# Kryptolebias marmoratus XP_017268987.1 profilin-2-like isoform X1

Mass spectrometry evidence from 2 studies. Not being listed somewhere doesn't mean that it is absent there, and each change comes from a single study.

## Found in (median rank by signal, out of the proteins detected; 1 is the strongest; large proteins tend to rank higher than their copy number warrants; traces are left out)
• forebrain	no. 69 of 1200 (1 study)
• brain	no. 120 of 810 (1 study)
• gonad	no. 87 of 370 (1 study)
• liver	no. 300 of 800 (1 study)